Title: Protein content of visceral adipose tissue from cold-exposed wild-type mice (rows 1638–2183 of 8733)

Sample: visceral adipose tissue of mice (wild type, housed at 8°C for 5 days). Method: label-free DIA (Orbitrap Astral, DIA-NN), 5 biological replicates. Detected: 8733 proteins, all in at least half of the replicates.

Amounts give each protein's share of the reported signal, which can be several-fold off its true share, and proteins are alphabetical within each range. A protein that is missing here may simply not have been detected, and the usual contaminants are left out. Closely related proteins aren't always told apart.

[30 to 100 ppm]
Abca1; Abhd15; Abhd16a; Abi1; Acad8; Acp2; Acp5; Acp6; Acsl4; Actn2; Acy3; Acyp1; Adam10; Adissp; Adrm1; Adss1; Adss2; Afg3l2; Afm; Aimp2; Akap1; Akr1b7; Alcam.
Alg2; Alg5; Alg9; Ampd3; Ank1; Ap1m1; Ap3d1; Ap3m1; Apex1; Apip; Apoa2; Apoo; Appl1; Aprt; Arf1/Arf3; Arfgap3; Arhgef12; Arhgef40; Armc10; Armt1; Arsa; Aspa; Atp5f1d.
Atp6v0a1; Atp6v1g1; Atxn10; Aup1; Bag3; Bckdhb; Bcr; Bin1; Btf3l4; Btnl9; C1qc; C5; Cacna2d1; Cacybp; Casp8; Cbr3; Cbx1; Cbx3; Cd14; Cd200; Cd2ap; Cd44; Cd59a.
Cd5l; Cdc42bpb; Cdh5; Cdipt; Cdk5; Cds2; Cdv3; Celf2; Cers2; Chmp1a; Chmp1b1; Chmp2a; Chmp3; Chordc1; Cidec; Clcn7; Clec3b; Clec4a; Clint1; Cmas; Cnbp; Cnpy3; Cobll1.
Col14a1; Col1a1; Colgalt1; Commd7; Cope; Cops5; Cops7a; Copz1; Coro7; Cpn2; Cpsf1; Cr1l; Cse1l; Csk; Csnk1a1; Csnk2a1; Cspg4; Ctbp1; Ctbp2; Cth; Ctnnd1; Ctps2; Ctsl.
Ctss; Cul1; Cul3; Cul5; Cyb5r1; Cyp20a1; Cyp4v2; Cyrib; Dcps; Ddah1; Ddx17; Ddx46; Dguok; Dhcr7; Dhx15; Dhx57; Diaph1; Dlg1; Dnajc3; Dnajc5; Dpt; Dysf; Echdc2.
Echdc3; Ecm1; Eif3h; Eif3j1/Eif3j2; Eif4b; Eif5; Elob; Emc1; Emc8; Entpd5; Epb41; Ephb4; Epn1; Eps15l1; Erlec1; Ero1a; Esam; Etfrf1; Exoc3; Exoc5; Ezr; Faf2; Fahd2a.
FAM120A; Fam162a; Fam98a; Farsa; Fbl; Fbln1; Fbp1; Fbxo3; Fcgr2; Fgl2; Fkbp4; Fkbp5; Fkbp8; Flii; Fn3krp; Folh1; Fry; Fubp1; Fxr1; G3bp1; Gak; Galnt2; Gba1.
Gcdh; Gcn1; Gfpt1; Gfus; Gk; Gmppb; Gmps; Gnb4; Gns; Golga5; Gorasp2; Gpr50; Gpt2; Grb2; Gstt3; H2-Aa; Hacd3; Hars2; Hdac1; Hfe; Hgs; Hm13; Hmgcs1.
Hmgn2; Hmox2; Hnmt; Hnrnpll; Hp1bp3; Hpd; Hspa1b; Hycc2; Iars1; Igf2r; Igkv12-41; Ikbip; Ikbkb; Il1rap; Ilf2; Impdh2; Inpp1; Inppl1; Iqgap2; Iscu; Ist1; Itfg1; Itih1.
Itpr1; Itpr2; Itsn2; Jup; Kdelr1; Khdrbs1; Klkb1; Kpna4; Krt8; Ktn1; Lars1; Lbr; Lgals3bp; Lgals7; Lhpp; Lmnb2; Lrba; Lrch3; Lrrc40; Lsm4; Lss; Ltbp4; Lxn.
Ly6c1; Lztfl1; Magt1; Man2a1; Map2k1; Map2k2; Marcks; Mars1; Mat1a; Mat2b; Matr3; Mbnl2; Mcts1; Mettl26; Mgmt; Mif; Mlycd; Mndal; Mob1b/Mob1a; Mogs; Mpdz; Mpst; Mri1.
Mrpl22; Mst1r; Mt2; Mtch1; Mtdh; Mtnd1; Mup1; Mydgf; Myg1; Myh10; Myo1b; Myo1e; Myo6; Naa50; Naalad2; Napa; Ncstn; Ndrg1; Ndufb7; Ndufb9; Ndufs6; Ndufs8; Nfib.
Nfkb1; Nfs1; Nhlrc2; Nif3l1; Nifk; Nipsnap1; Nit1; Nmi; Npl; Npr1; Nqo2; Nrbp1; Nrdc; Nt5c; Nudt13; Nudt19; Nudt7; Nup133; Nup160; Nup93; Nutf2; Optn; Osbpl11.
Osbpl9; P01646 (Ig kappa chain V-V region HP 123E6); P01660 (Ig kappa chain V-III region PC 3741/TEPC 111); P01680 (Ig kappa chain V-IV region S107B); P18528 (Ig heavy chain V region 6.96); Pacsin2; Pafah1b2; Palld; Palm; Pank4; Papss2; Parp3; Parp9; Pcyt1a; Pdcl3; Pde2a; Pde3b; Pdk2; Pecr; Pex16; Pfkm; Pgm3; Phkb.
Pkn1; Pla2g15; Plaa; Plcd1; Plgrkt; Plin2; Plod3; Plvap; Plxdc2; Pmpcb; Pnpt1; Pofut1; Polr2c; Pon1; Ppa2; Ppm1a; Ppm1f; Ppp1r7; Ppp2r5c; Ppp5c; Prcp; Preb; Prkar1a.
Prkar2a; Prmt1; Prnp; Prrc1; Prune1; Psma5; Psmb10; Psph; Ptbp3; Ptges; Ptges2; Ptgfrn; Ptp4a1; Ptprc; Pxdn; Pycr3; Q91WE4 (UPF0729 protein C18orf32 homolog); Qars1; Rab9a; Raly; Rap1gds1; Rap2b; Rap2c.
Rasa3; Rbbp9; Rbx1; Reep6; Rer1; Retnlg; Rida; Rmdn1; Rmdn3; Rnf126; Rpia; Rps17; Rps21; Rps23; Rps29; Rraga; RtcA; Rtn2; RTRAF; Rufy1; Ruvbl1; Ruvbl2; S100a13.
S100a16; Sae1; Sardh; Sarnp; Sc5d; Scamp3; Scly; Scpep1; Scrn3; Sec23b; Sec62; Sec63; Selenop; Serpina6; Serpinb1a; Set; Setd3; Sf3b1; Sf3b3; Sgce; Sh3bgrl; Sh3pxd2a; Sh3pxd2b.
Shpk; Sirt2; Slc1a3; Slc22a3; Slc2a4; Slc43a3; Slk; Slmap; Smap1; Smoc1; Smurf1; Snrpa; Snrpf; Snta1; Sntb2; Snx9; Spag9; Specc1l; Spg7; Spta1; Srp68; Ssb; Ssbp1.
Ssr1; Stat6; Stim1; Stoml2; Stxbp3; Sub1; Sugt1; Sult1e1; Suox; Syk; Syp; Tax1bp3; Tbcd; Tbl2; Tcn2; Tecpr1; Tfam; Tgfb1i1; Tgfbi; Thnsl2; Thop1; Thrap3; Thrsp.
Tjp1; Tkfc; Tlcd1; Tm9sf2; Tm9sf4; Tma7; Tmbim6; Tmc4; Tmco1; Tmem11; Tmem135; Tmem45b; Tmlhe; Tnks1bp1; Tom1l2; Tomm20; Tomm34; Top2b; Tor1aip1; Tpst2; Tra2b; Trappc1; Trappc10.
Trappc4; Trappc5; Trim28; Trnt1; Tst; Ttll12; Ttr; Tubal3; Twf2; Txndc17; U2af2; U2surp; Uba2; Ube2h; Ube2i; Ube2k; Ubxn1; Ubxn4; Ufd1; Ufl1; Ufsp2; Upf1; Usp25.
Uvrag; Vars2; Vasp; Vkorc1l1; Vps13c; Vps18; Vps36; Vps45; Vps4a; Vps4b; Vti1b; Vtn; Xaf1; Xpo1; Ybx1; Yif1b; Zmpste24.